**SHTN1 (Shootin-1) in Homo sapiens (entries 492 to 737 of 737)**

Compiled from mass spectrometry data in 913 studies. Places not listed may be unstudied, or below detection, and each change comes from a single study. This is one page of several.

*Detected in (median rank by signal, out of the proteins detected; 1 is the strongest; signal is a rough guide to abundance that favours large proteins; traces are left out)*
HFFF-TERT fibroblasts (Homo sapiens with human cytomegalovirus) | #4000 of 5800 (1 study)
Mast97 cells | #4900 of 8700 (1 study)
cholangiocytes | #4900 of 7500 (1 study)
leukemic stem/progenitor cells | #5100 of 7800 (1 study)
MAST109 cells | #5500 of 8700 (1 study)
A2780 cells | #5000 of 7300 (1 study)
articular chondrocytes | #5000 of 7200 (1 study)
HMC3 cells | #5400 of 8200 (1 study)
IMR-90 cells | #5700 of 8500 (1 study)
KCNR cells | #5900 of 8700 (1 study)
lymphoma cell lines | #6200 of 9100 (1 study)

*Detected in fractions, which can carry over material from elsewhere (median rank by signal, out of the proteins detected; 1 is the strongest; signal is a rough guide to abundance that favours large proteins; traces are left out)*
retina, lysis buffer extract | #120 of 4400 (1 study)
brain, sarkosyl-insoluble fraction | #130 of 2500 (1 study)
fetal cortex cerebroids, soluble ECM fraction | #150 of 2800 (1 study)
retina, RIPA buffer extract | #290 of 4600 (1 study)
hippocampus, lysis buffer extract | #360 of 4300 (1 study)
seminal plasma, extracellular vesicles | #280 of 2200 (1 study)
fetal cortex cerebroids, cellular CHAPS-soluble fraction | #340 of 2700 (1 study)
Huh7 cells, cytoplasm | #580 of 5700 (1 study)
brain white matter, myelin | #550 of 4600 (1 study)
spinal cord, synaptoneurosomes | #610 of 5500 (1 study)
cerebral cortex, synaptoneurosomes | #690 of 5400 (1 study)
HBEC34-KT cells, culture medium | #670 of 5000 (1 study)
hippocampus, RIPA buffer extract | #640 of 4200 (1 study)
iPSC-derived astrocytes, culture medium | #680 of 3100 (1 study)
HCT116 cells, cytoplasm | #660 of 3000 (2 studies, 560 to 760)
fetal cortex cerebroids, insoluble extracellular matrix fraction | #710 of 2500 (1 study)
angular gyrus, sarkosyl-insoluble fraction | #1300 of 7500 (1 study)
colorectal cancer cell lines, culture medium | #1100 of 4100 (1 study)
K562 cells, NP-40-soluble fraction | #1200 of 5400 (1 study)
LNCaP cells, extracellular vesicles | #1100 of 3800 (1 study)
lung cancer cell lines, culture medium | #1100 of 4100 (1 study)
PC-3 cells, extracellular vesicles | #1100 of 3600 (1 study)
HEK293F cells, cytoplasm | #1400 of 5700 (1 study)
LS1034 cells, culture medium | #1400 of 5700 (1 study)

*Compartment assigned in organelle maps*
cytosol | U2OS cells, Flp-In 293 cells, HEK293 cells, iNeurons, CFBE41o- cells, A549 cells

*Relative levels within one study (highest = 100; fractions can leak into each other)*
endometrium cancer cell lines 100, prostate cancer cell lines 99, kidney cancer cell lines 88, large intestine cancer cell lines 75, down to haematopoietic and lymphoid cancer cell lines 20
SK-BR-3 cells 100, MCF7 cells 92, LCC2 cells 83, HCC70 cells 79, down to BT-549 cells 38
MCF7 cells 100, HCC1419 cells 95, T47D cells 76, BT-20 cells 57, down to SUM149PT cells 43
SUM185PE cells 100, MDA-MB-453 cells 82, HCC1937 cells 62, MDA-MB-468 cells 58, down to BT-549 cells 30
Kupffer cells 100, hepatocytes 60, liver sinusoidal endothelial cells 4, hepatic stellate cells 3
induced pluripotent stem cells 100, embryoid bodies 98, foreskin fibroblasts 28
HT-29 cells 100, RKO cells 44, induced pluripotent stem cells 35
embryoid bodies 100, embryonic stem cells 67, foreskin fibroblasts 42
embryoid bodies 100, embryonic stem cells 41, foreskin fibroblasts 31
OCI-AML3 cells 100, SKM-1 cells 94, OCI-AML2 cells 57, OCI-AML5 cells 54, down to PLB-985 cells 3
G-361 cells 100, SH-4 cells 92, SK-MEL-3 cells 69, SK-MEL-1 cells 55, down to RPMI-7951 cells 15
A3 cells 100, PF-382 cells 97, Jurkat cells 74, SEM cells 73, down to 697 cells 10
COR-L24 cells 100, TT cells 45, KYSE-270 cells 18, SU.86.86 cells 14
CAL-33 cells 100, HEK293T cells 57, SK-N-AS cells 34, Jurkat cells 19
HCT116 cells 100, HEK293T cells 34, RPE1 cells 30, U2OS cells 17
HuH-1 cells 100, HuH-6 cells 59, PLC/PRF/5 cells 56, SNU-387 cells 44, down to HLF cells 10
MCF7 cells 100, NCI-H2030 cells 75, SK-MEL-2 cells 62, A431 cells 44, down to LPS141 cells 17
Panc 10.05 cells 100, PANC-1 cells 60, HPAC cells 43, AsPC-1 cells 18, down to MIA PaCa-2 cells 7
HEK293 cells 100, A549 cells 67, LNCaP cells 51, HepG2 cells 47, down to Jurkat cells 10
HuH-1 cells 100, Huh-6 cells 59, PLC/PRF/5 cells 55, Huh7 cells 43, down to HLF cells 9
NCI-H1437 cells culture medium 100, NCI-H23 cells culture medium 41, NCI-H1975 cells culture medium 35
PANC-1 cells 100, PANC-1 and stellate cell co-culture 83
CaOV3 cells 100, SK-OV-3 cells 94, NIH:OVCAR-3 cells 67, OVSAHO cells 64, down to ES-2 cells 17
fractions of HEK293T cells: whole 100, microsomes 50, SEC61b-positive ER membrane vesicles 40

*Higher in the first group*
human A375 melanoma cells | vemurafenib (24 h) vs untreated | 1.7× (n=3)
human ASC/TERT1 adipose-derived mesenchymal stem cells carrying a control shRNA vector | osteogenic induction for 14 days vs growth medium (day 0), control shRNA cells | quantified only in shCtrl day 14 (n=3)
surgically resected breast tissue from patients with triple-negative breast cancer | triple-negative breast tumor vs matched adjacent non-tumor tissue | 2× (n=9)
human Calu-3 cells | SARS-CoV-2 infection (24 h) vs mock | 1.3× (n=3)
engineered cardiac microtissues from human embryonic stem cell-derived cardiomyocytes and fibroblasts | hESC-macrophage engraftment vs no macrophages, day 3 | quantified only in Macrophage day 3 (n=7)
human cerebral organoids derived from stem cells | day 70 vs day 0 of differentiation | 1.6× (n=4)
human cerebral organoids derived from stem cells | day 120 vs day 0 of differentiation | 1.9× (n=4)
cortical neurons differentiated from human induced pluripotent stem cells vs neural progenitor cells differentiated from human induced pluripotent stem cells | neurons vs neural progenitor cells | 3.2× (n=6)
10-week cortical organoids differentiated from human induced pluripotent stem cells vs human induced pluripotent stem cells (UCLiOO017-A-1 line) | cortical organoids (IDMA medium) vs undifferentiated iPSCs | 18× (n=3)
10-week cortical organoids differentiated from human induced pluripotent stem cells vs human induced pluripotent stem cells (UCLiOO017-A-1 line) | cortical organoids (BrainPhys medium) vs undifferentiated iPSCs | 12× (n=3)
cultured human cells | covalent PIN1 inhibitor CL71 vs DMSO | 1.3× (n=2)
embryoid bodies differentiated from human H9 embryonic stem cells vs human H9 embryonic stem cells | embryoid body differentiation vs undifferentiated stem cells | 1.5× (n=3)
embryoid bodies differentiated from human HS980 embryonic stem cells vs human HS980 embryonic stem cells | embryoid body differentiation vs undifferentiated stem cells | 2.4× (n=3)
esophageal biopsies from humans | Barrett's esophagus vs normal esophagus | 1.7× (n=5)
patient-derived GNS166 glioma stem cells cultured as adherent neural stem cell cultures | 5 µM FRB44 vs untreated | 1.7× (n=4)
patient-derived GNS166 glioma stem cells cultured as adherent neural stem cell cultures | 5 µM FRB56 vs untreated | 1.8× (n=4)
human HCC827 lung adenocarcinoma cells | gefitinib-resistant HCC827/GR vs parental HCC827 | 1.8× (n=3)
human HCT116 colorectal cancer cells | CSC-enriched spheroids in serum-free 3D culture vs adherent parental cells in serum-containing medium | 2.1× (n=3)
human HEK293 Flp-In T-REx cells | ATP5MG-tFT expression vs no fusion protein | quantified only in ATP5MG-tFT (n=4)
human HEK293 cells | COX6B1 knockout vs wild type | 1.5× (n=3)
human HEK293T cells | chronic heat stress 39 °C for 4 days vs 37 °C, Hsp90β knockout | 1.6× (n=3)
human HEK293T cells | NDUFB10 knockout vs wild type | 1.6× (n=3)
human imBMEP-A immortalized bone marrow erythroid progenitor cells | day 7 vs day 0 of differentiation | 5.6× (n=8)
proliferative early-passage human IMR90 lung fibroblasts | serum starvation (0.01% FBS, 1 day) vs complete medium | 1.5× (n=3)
induced hepatocytes differentiated from human iPSCs in culture vs human induced pluripotent stem cells | induced hepatocytes vs iPSCs, both control | 2.8× (n=5)
human hiPSC-derived Ngn2-induced neurons vs human hiPSCs | Ngn2-induced neurons (18 days) vs hiPSCs | 5.5× (n=2)
human iPSC-derived NGN2-induced glutamatergic neurons | differentiation time point 10 vs time point 1 | 2.9× (n=2)
H9 human embryonic stem cells differentiating into induced neurons by NGN2 induction | day 2 vs day 0 of neuronal differentiation | 1.3× (n=2)
H9 human embryonic stem cells differentiating into induced neurons by NGN2 induction | day 8 vs day 0 of neuronal differentiation | 1.4× (n=2)
H9 human embryonic stem cells differentiating into induced neurons by NGN2 induction | day 10 vs day 0 of neuronal differentiation | 1.5× (n=2)
H9 human embryonic stem cells differentiating into induced neurons by NGN2 induction | day 12 vs day 0 of neuronal differentiation | 1.4× (n=2)
human iPSC-derived NGN2-induced glial-free excitatory neurons (igNeurons) differentiated from iPSCs | 9 days of differentiation vs undifferentiated iPSCs | 4.1× (n=3)
human iPSC-derived NGN2-induced glial-free excitatory neurons (igNeurons) differentiated from iPSCs | day 40 neurons vs undifferentiated iPSCs | 8.3× (n=3)
human iPSC-derived cells carrying doxycycline-inducible NGN2, cultured feeder-free | day 7 of neuronal induction vs undifferentiated iPSCs | 3.5× (n=3)
human iPSC-derived cells carrying doxycycline-inducible NGN2, cultured feeder-free | day 14 of neuronal induction vs undifferentiated iPSCs | 5× (n=3)
human induced pluripotent stem cells 201B7 vs human dermal fibroblasts HDF1388 in culture | iPSC 201B7 vs parental dermal fibroblasts | 3× (n=3)
human induced pluripotent stem cells differentiated into keratinocytes in culture | day 17 of differentiation vs day 0 | 3.2× (n=5)
human KOLF2.1J iPSCs differentiated into neurons in culture | day 14 of neuronal differentiation vs undifferentiated iPSCs | 2.2× (n=5)
human KOLF2.1J iPSCs differentiated into neurons in culture | day 21 of neuronal differentiation vs undifferentiated iPSCs | 3.4× (n=5)
human KOLF2.1J iPSCs differentiated into neurons in culture | day 28 of neuronal differentiation vs undifferentiated iPSCs | 4.1× (n=5)
human Ff-I01 iPSCs differentiated into hepatocyte-like cells in 2D culture | day 4 of differentiation vs day 0 iPSCs | 2.7× (n=2)
human Ff-I01 iPSCs differentiated into hepatocyte-like cells in 2D culture | day 11 of differentiation vs day 0 iPSCs | 1.4× (n=3)
human Ff-I01 iPSCs differentiated into hepatocyte-like cells in 2D culture | day 13 of differentiation vs day 0 iPSCs | 1.5× (n=3)
human Ff-I01 iPSCs differentiated into hepatocyte-like cells in 2D culture | day 17 of differentiation vs day 0 iPSCs | 1.5× (n=2)
human Ff-I01 iPSCs differentiated into hepatocyte-like cells in 2D culture | day 21 of differentiation vs day 0 iPSCs | 3.4× (n=3)
human jejunal enteroids derived from adult stem cells | apical-out suspension culture vs Matrigel culture, both in differentiation medium for 6 days | 2.2× (n=4)
lysosomes isolated by Lyso-IP from human K562 CRISPRi cells (total lysosomal extract) | ATP6V1E1 knockdown vs non-targeting control | 1.4× (n=3)
RIPA-soluble protein fraction of human liver tissue | severe alcohol-related hepatitis vs healthy liver | 1.8× (n=11)
human LNCaP cells grown in charcoal-stripped serum medium | 10 nM R1881 vs ethanol vehicle | 1.8× (n=3)
human LUHMES cells differentiated towards neurons in culture | day 15 of differentiation vs day 0, wild type | quantified only in WT day 15 (n=3)
formalin-fixed paraffin-embedded non-small cell lung cancer tissue | lung adenocarcinoma vs squamous cell carcinoma | 1.8× (n=14)
human MCF7 breast cancer cells | STARD7 shRNA knockdown vs control shRNA | 1.6× (n=3)
human MDA-MB-231 triple-negative breast cancer cells | radioresistant vs parental (radiosensitive) | 4.1× (n=3)
human MM.1S multiple myeloma cells | pomalidomide (24 h) vs DMSO | 1.4× (n=2)
hSYN1::dTomato-positive cells FACS-sorted from telencephalic organoids grown from human H9 dual reporter stem cells | day 120 vs day 40 in hSYN1::dTomato+ neurons | 2.5× (n=3)
human high-grade serous ovarian cancer cells | MEK inhibitor (72 h) vs DMSO | 1.5× (n=3)
human RC-K8 lymphoma cell clones | ZNF217 knockout vs wild type | 1.8× (n=4)
human SH-SY5Y neuroblastoma cells | differentiated vs undifferentiated, wild type | 4.2× (n=3)
human SH-SY5Y neuroblastoma cells | FT671 vs DMSO, undifferentiated | 4.1× (n=3)
human SH-SY5Y neuroblastoma cells | retinoic acid then retinoic acid plus TPA in 10% FBS for 6 days vs undifferentiated | 1.5× (n=3)
human SH-SY5Y neuroblastoma cells | retinoic acid then retinoic acid plus TPA in 3% FBS for 6 days vs undifferentiated | 2× (n=3)
human SK-MEL-239 BRAF V600E melanoma cells | KSR1 knockout vs parental | 2.1× (n=3)
human SW620 colorectal adenocarcinoma cells vs human SW480 colorectal adenocarcinoma cells | SW620 vs SW480 cells | 1.8× (n=3)
intact dorsal forebrain-enriched telencephalic organoids grown from human H9 embryonic stem cells | day 60 vs day 40 | 1.5× (n=3)
intact dorsal forebrain-enriched telencephalic organoids grown from human H9 embryonic stem cells | day 90 vs day 60 | 1.6× (n=3)
human naive pluripotent stem cells differentiated in 2D culture toward trophectoderm | 2% DMSO vs N2B27 medium without DMSO | 3.9×
human U1 promonocytic cells latently infected with HIV-1 | DON vs untreated | 1.8× (n=3)
human U1 promonocytic cells latently infected with HIV-1 | DON plus prostratin vs untreated | 1.9× (n=3)
human U-2 OS osteosarcoma cells | 32 °C vs 37 °C in CPSF6 knockdown cells | 1.7× (n=4)
human WERI-RB1 retinoblastoma cells | etoposide-resistant WERI-ETOR vs parental WERI-RB1 | 2.3× (n=5)

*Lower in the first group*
human 22Rv1 prostate cancer cells vs human RWPE-1 benign prostate epithelial cells | 22Rv1 prostate cancer cells vs benign RWPE-1 cells, both in MEM | 3.1× (n=3)
human A549 lung carcinoma cells (lysate) | actinomycin D + nutlin-3a vs untreated | 1.5× (n=3)
brain organoids derived from human induced pluripotent stem cells | prototypic OROV BeAn infection vs mock | 1.7× (n=3)
human Calu-3 lung adenocarcinoma cells | alpha variant SARS-CoV-2 (7 days) vs not infected | 1.3× (n=3)
formalin-fixed paraffin-embedded tissue from colorectal cancer patients | primary colorectal cancer tumour vs normal colon tissue | 1.6× (n=16)
human neocortex-derived neuroepithelial stem cell cultures | 30 days of differentiation vs undifferentiated stem cells | 1.7× (n=3)
human neocortex-derived neuroepithelial stem cell cultures | 60 days of differentiation vs undifferentiated stem cells | 5.2× (n=3)
human neocortex-derived neuroepithelial stem cell cultures | 90 days of differentiation vs undifferentiated stem cells | 2× (n=3)
human Flp-In T-REx HEK293 cells inducibly expressing V5-FLAG-tagged GCase or empty vector | E326K GCase overexpression vs empty vector | 1.3× (n=2)
human HEK293T cells | MG132 vs DMSO in cysteine-free medium | 1.6× (n=4)
human iPSC-derived cardiomyocytes | day 60 vs day 5 of maturation, cTnC D65A mutant | 7.7× (n=3)
human NGN3-inducible iPSC-derived neurons (NGN3m line) differentiated in culture | day 5 vs day 3 of doxycycline-induced NGN3 differentiation | 1.6× (n=3)
human JMSU1 bladder cancer cells | erdafitinib-resistant vs parental | 1.6× (n=3)
human K029A melanoma cells | chronic BRAF-inhibitor resistant vs parental, both DMSO-treated | 7.3× (n=3)
human K562 cells with SNORD91A gene inactivated | PMA vs untreated, in SNORD91A-inactivated cells | 1.5× (n=4)
human K562 chronic myeloid leukemia cells and their imatinib-resistant derivative ImR | imatinib-resistant ImR vs parental K562, both drug-free | 2× (n=4)
human LNCaP prostate cancer cells vs human RWPE-1 benign prostate epithelial cells | LNCaP prostate cancer cells vs benign RWPE-1 cells, both in MEM | 1.9× (n=3)
early-stage non-small cell lung cancer tumours | squamous cell carcinoma vs adenocarcinoma | 1.4× (n=32)
extracellular vesicles secreted by human MOLM-14 acute myeloid leukemia cells | 100 nM crenolanib vs DMSO control | 1.8× (n=3)
extracellular vesicles secreted by human MOLM-14 acute myeloid leukemia cells | 10 nM crenolanib plus 50 nM HPI-1 vs DMSO control | 1.6× (n=3)
formalin-fixed paraffin-embedded pancreas tissue from people | pancreatic ductal adenocarcinoma vs normal | 1.8× (n=9)
human PC3 prostate cancer cells vs human RWPE-1 benign prostate epithelial cells | PC3 prostate cancer cells vs benign RWPE-1 cells, both in MEM | 2.1× (n=3)
human ReNcell neural stem cells differentiated into neurons | day 18 vs day 0 of neuronal induction, 2D culture | 1.4× (n=2)
human ReNcell neural stem cells differentiated into neurons | day 18 vs day 0 of neuronal induction, 3D culture | 1.3× (n=2)
sonicate fluid from arthroplasty components removed at revision surgery from people | periprosthetic joint infection vs non-infectious arthroplasty failure | 3.4× (n=24)
laser-microdissected formalin-fixed post-mortem human brain tissue | MS chronic inactive lesion vs control white matter | 5.8× (n=3)
laser-microdissected formalin-fixed post-mortem human brain tissue | MS chronic inactive lesion vs MS periplaque white matter | 5.2× (n=3)

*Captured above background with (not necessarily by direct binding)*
miniTURBO proximity-labeling pull-downs from human cells stably expressing HA-miniTURBO constructs | N-terminally tagged ULK1 proximity labeling vs HA-miniTURBO-GFP | 2.8× (n=3)
miniTURBO proximity-labeling pull-downs from human cells stably expressing HA-miniTURBO constructs | C-terminally tagged ULK1 proximity labeling vs HA-miniTURBO-GFP | 2.4× (n=3)
streptavidin pull-downs from human cells expressing miniTurbo-OPTN-GFP | biotin labeling vs no biotin, both after bafilomycin A1 pretreatment | 36× (n=4)
streptavidin pull-downs of biotinylated proteins from human HEK293 Flp-In T-REx cells carrying BirA*-FLAG-HDLBP | BirA*-FLAG-HDLBP induced (doxycycline) vs uninduced, both with biotin | quantified only in HDLBP BioID (n=2)
streptavidin pull-downs of biotinylated proteins from human HEK293 Flp-In T-REx cells expressing FLAG-TurboID constructs | RNPS1 C-terminal deletion-TurboID vs NLS-TurboID control | 2.9× (n=4)
streptavidin pull-downs of biotinylated proteins from human HEK293 Flp-In T-REx cells expressing FLAG-TurboID constructs | RNPS1 RRM-TurboID vs NLS-TurboID control | 3.3× (n=4)
streptavidin pull-downs of biotinylated proteins from human HEK293 cells | APEX2-CFTR WT pull-down vs non-transfected cells | quantified only in APEX2-CFTR WT (n=3)
streptavidin pull-downs of biotinylated proteins from human HEK293 DPP9 knockout Flp-In T-REx cells | HA-miniTurboID-DPP9 pull-down vs DPP9 knockout cells without bait | quantified only in mTB-DPP9 bait (n=3)
streptavidin pull-downs of biotinylated proteins from human HEK293 DPP9 knockout Flp-In T-REx cells | HA-miniTurboID-DPP9 S730A pull-down vs cells without bait, both with thapsigargin | 53× (n=2)
streptavidin pull-downs from human HEK293T cells transiently expressing BirA* fusion proteins | BirA*-LSD1 pull-down vs BirA*-NLS | 2.5× (n=3)
streptavidin pull-downs from human HEK293T cells transiently expressing BirA* fusion proteins | HDAC1-BirA* pull-down vs BirA*-NLS | 3.1× (n=3)
streptavidin pull-downs from human HEK293T cells transiently expressing BirA* fusion proteins | BirA*-CoREST1 pull-down vs BirA*-NLS | 2.1× (n=3)
streptavidin pull-downs from human HEK293T cells expressing TurboID, treated with biotin | TurboID-FOXQ1 pull-down vs TurboID alone | 8.8× (n=4)
human 293T cells expressing APEX2 alone or APEX2-tagged ER exit site components | APEX2-SEC13 vs APEX2 alone, in parental cells | quantified only in PAR SEC13 (n=4)
human 293T cells expressing APEX2 alone or APEX2-tagged ER exit site components | APEX2-SEC24A vs APEX2 alone, in parental cells | quantified only in PAR SEC24A (n=4)
human 293T cells expressing APEX2 alone or APEX2-tagged ER exit site components | APEX2-SEC31A vs APEX2 alone, in parental cells | quantified only in PAR SEC31A (n=4)
human 293T cells expressing APEX2 alone or APEX2-tagged ER exit site components | APEX2-SEC12 vs APEX2 alone, in TECPR2 mutant cells | quantified only in MUT SEC12 (n=4); this study has 4 more such comparisons
streptavidin pull-downs from human 293T cells expressing TurboID | TurboID-FOXI1 pull-down vs TurboID alone | 7.1× (n=3)
streptavidin pull-downs from human 293T cells expressing TurboID | TurboID-FOXN4 pull-down vs TurboID alone | 11× (n=3)
streptavidin pull-downs of biotinylated proteins from human MRC-5/hTERT lung fibroblasts expressing TurboID fusions | IRF9-TurboID vs TurboID-GFP, both with IFN-α2 for 20 min | 4× (n=3)
immunoprecipitates from oocyte-like cells differentiated from human H9 embryonic stem cells with BMP4 and BOLL overexpression | anti-BOLL pull-down vs IgG control pull-down | 2.6× (n=2)
streptavidin pull-downs from human RPMI8226 cells expressing TurboID-CSN5 | TurboID-CSN5 with biotin vs without biotin | 4.9× (n=3)

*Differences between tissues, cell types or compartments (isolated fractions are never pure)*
Homo sapiens culture medium | CAF secretome vs colorectal cancer cell secretome | 1.4× lower (n=9)
Homo sapiens | cancer-associated fibroblasts vs cancer cell lines | 4.5× lower (n=3)
cortical brain tissue of healthy adult humans | isolated cerebral vessels vs bulk cortical tissue | 14× lower (n=4)
microdissected layers of human developing neocortex | cortical plate vs ventricular zone | 24× higher (n=4, technical repeats)
Homo sapiens cultured cells | nucleus vs cytoplasm in mock-infected cells | 8.3× lower (n=4)
Homo sapiens | fibroblasts vs iPSCs | 3.5× lower (n=3)
Homo sapiens | foreskin fibroblasts vs H9 embryonic stem cells | 1.6× lower (n=3)
Homo sapiens | foreskin fibroblasts vs HS980 embryonic stem cells | 1.3× lower (n=3)
Homo sapiens | immortalized HCMEC/D3 cells vs primary HBMVEC | 1.8× lower (n=3)
Homo sapiens HEK293F cells | nuclear fraction vs cytoplasmic fraction | 3× lower (n=4)
human HEK293T cells expressing cleavable epitope-tagged REEP5 | microsomes vs cell lysate | 1.6× lower (n=3)
human HEK293T cells expressing cleavable epitope-tagged SEC61b | microsomes vs cell lysate | 2× lower (n=3)
Homo sapiens | hepatic stellate cells vs hepatocytes | 19× lower (n=3)
Homo sapiens | HepG2 cells vs PH5CH hepatocytes | 2× higher (n=3)
Homo sapiens | HT-29 cells vs iPSCs | 2.9× higher (n=3)
Homo sapiens | Huh-7 Lunet hepatoma cells vs HEK293 cells | 4.7× higher (n=4)
Homo sapiens iPSC-derived cortical neurons | neurites vs somata, wild-type ZNF804A | 2.1× higher (n=5)
Homo sapiens | KURAMOCHI vs CAOV3 cells | 2.2× lower (n=6)
Homo sapiens | liver sinusoidal endothelial cells vs hepatocytes | 13× lower (n=3)
Homo sapiens | monocytes vs CD8+ T cells | quantified only in Monocytes (n=4)
human neural stem cells | nucleus vs cytosol | 1.9× higher (n=4)
Homo sapiens | hSYN1::dTomato+ neurons vs SOX2::EGFP+ progenitors at day 40 | 1.7× higher (n=3)
Homo sapiens | hSYN1::dTomato+ neurons vs SOX2::EGFP+ progenitors at day 60 | 3.6× higher (n=3)
Homo sapiens | hSYN1::dTomato+ neurons vs SOX2::EGFP+ progenitors at day 90 | 2.6× higher (n=3)
Homo sapiens | hSYN1::dTomato+ neurons vs SOX2::EGFP+ progenitors at day 120 | 4.1× higher (n=3)
Homo sapiens | stroma vs tumor epithelium | 2.1× lower (n=15)
Homo sapiens | tumor cell compartment vs stroma compartment, primary tumor | 10× higher (n=12)
laser-microdissected formalin-fixed post-mortem human brain tissue | white matter vs cortex in control brain | 3.7× higher (n=3)

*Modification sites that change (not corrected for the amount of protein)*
K51 acetylation (A0MZ66): human HAP1 cells | HDAC3 knockout with catalytically inactive HDAC3 vs wild type | 1.7× higher (n=3)
K568 acetylation (A0MZ66): human HAP1 cells | MS-275 (3 µM, 24 h) vs untreated | 1.3× higher (n=3)
K568 acetylation (A0MZ66): human HAP1 cells | HDAC3 knockout with catalytically inactive HDAC3 vs wild type | 1.5× higher (n=3)
K599 acetylation (A0MZ66): human HAP1 cells | HDAC3 knockout with catalytically inactive HDAC3 vs wild type | 1.5× higher (n=3)
S101 phosphorylation (A0MZ66): human DLD-1 cells | 10% serum (10 min) vs untreated | 2× higher (n=4)
S101 phosphorylation (A0MZ66): human MCF7 breast cancer cells | long-term estrogen-deprived (LTED) vs parental, both serum-starved and unstimulated | 6.3× higher (n=3)
S101 phosphorylation (A0MZ66): human MCF7 breast cancer cells | tamoxifen-resistant (TAMR) vs parental, both serum-starved and unstimulated | 4.2× higher (n=3)
S101 phosphorylation (A0MZ66): human ML-1 cells | 10% serum (10 min) vs untreated | 1.9× higher (n=4)
S249 phosphorylation (A0MZ66): human cardiac myocytes (HCM) in culture | 10% serum (10 min) vs untreated | 2.9× higher (n=4)
S249 phosphorylation (A0MZ66): human DLD-1 cells | 10% serum (10 min) vs untreated | 1.8× higher (n=4)
S249 phosphorylation (A0MZ66): human HCT116 cells | Salmonella infection (30 min) vs uninfected | 4.7× higher (n=3)
S249 phosphorylation (A0MZ66): human HCT116 cells | Salmonella infection (2 h) vs uninfected | 2.2× higher (n=3)
S249 phosphorylation (A0MZ66): human HCT116 cells | Salmonella infection for 2 h vs 30 min | 2.1× lower (n=3)
S249 phosphorylation (A0MZ66): human HepG2 cells | 10% serum (10 min) vs untreated | 2× higher (n=4)
S249 phosphorylation (A0MZ66): human MCF7 breast cancer cells | long-term estrogen-deprived (LTED) vs parental, both serum-starved and unstimulated | 6.4× higher (n=3)
S249 phosphorylation (A0MZ66): human MCF7 breast cancer cells | tamoxifen-resistant (TAMR) vs parental, both serum-starved and unstimulated | 3.1× higher (n=3)
S249 phosphorylation (A0MZ66): human ML-1 cells | 10% serum (10 min) vs untreated | 1.8× higher (n=4)
S384 phosphorylation (A0MZ66): human retinal pigment epithelial cells | okadaic acid vs untreated | 2.1× higher (n=3)
S384 phosphorylation (A0MZ66): human pluripotent stem cells differentiating into cerebral organoids | 1 day vs 0 min of differentiation | 1.4× lower (n=4)
S384 phosphorylation (A0MZ66): human pluripotent stem cells differentiating into cerebral organoids | 4 days vs 0 min of differentiation | 3.2× lower (n=4)
S384 phosphorylation (A0MZ66): human pluripotent stem cells differentiating into cerebral organoids | 8 days vs 0 min of differentiation | 2.8× lower (n=4)
S467 phosphorylation (A0MZ66): human HCT116 cells | Salmonella infection (30 min) vs uninfected | 3.2× higher (n=3)
S467 phosphorylation (A0MZ66): human HCT116 cells | Salmonella infection for 2 h vs 30 min | 2.7× lower (n=3)
S467 phosphorylation (A0MZ66): human MCF7 breast cancer cells | long-term estrogen-deprived (LTED) vs parental, both serum-starved and unstimulated | 3.4× higher (n=3)
S467 phosphorylation (A0MZ66): human OVCAR5 ovarian cancer cells | cisplatin for 24 h vs untreated, V5-CT45 cells | quantified only in CT45 untreated (n=4)
S494 phosphorylation (A0MZ66): human HCT116 cells | Salmonella infection (30 min) vs uninfected | 1.8× higher (n=3)
S494 phosphorylation (A0MZ66): human HCT116 cells | Salmonella infection (2 h) vs uninfected | 1.9× higher (n=3)
S506 phosphorylation (A0MZ66): human A549-ACE2 cells | SARS-CoV-2 infection (24 h) vs mock | 1.8× higher (n=3)
S506 phosphorylation (A0MZ66): human OVCAR5 ovarian cancer cells | cisplatin for 24 h vs untreated, V5 control cells | 2.1× lower (n=4)
S506 phosphorylation (A0MZ66): human OVCAR5 ovarian cancer cells | cisplatin for 24 h vs untreated, V5-CT45 cells | 3.1× lower (n=4)
S506 phosphorylation (A0MZ66): human RPE1 epithelial cells | DYRK1B-SFB overexpression (doxycycline, 36 h) vs DYRK1B control line | 1.4× higher (n=2)
S506 phosphorylation (A0MZ66): human RPE-1 retinal pigment epithelial cells | kinase-dead DYRK1A(K188R)-SFB vs wild-type DYRK1A-SFB overexpression | 1.7× higher (n=4)
S532 phosphorylation (A0MZ66): human OVCAR5 ovarian cancer cells | cisplatin for 24 h vs untreated, V5-CT45 cells | quantified only in CT45 cisplatin 24h (n=4)
S532 phosphorylation (A0MZ66): human PANC-1 pancreatic carcinoma cells | vvDD-IL2 vaccinia virus infection vs mock | 1.4× higher (n=4)
S534 phosphorylation (A0MZ66): human HCT116 cells | Salmonella infection (30 min) vs uninfected | 1.8× lower (n=3)
T487 phosphorylation (A0MZ66): human BT-474 cells | 10% serum (10 min) vs untreated | 2.8× higher (n=4)
T487 phosphorylation (A0MZ66): human DLD-1 cells | 10% serum (10 min) vs untreated | 4.3× higher (n=4)
T537 phosphorylation (A0MZ66): human HaCaT cells | 10% serum (10 min) vs untreated | 1.7× lower (n=4)
T537 phosphorylation (A0MZ66): human RPE-1 retinal pigment epithelial cells | kinase-dead DYRK1A(K188R)-SFB vs wild-type DYRK1A-SFB overexpression | 1.8× lower (n=4)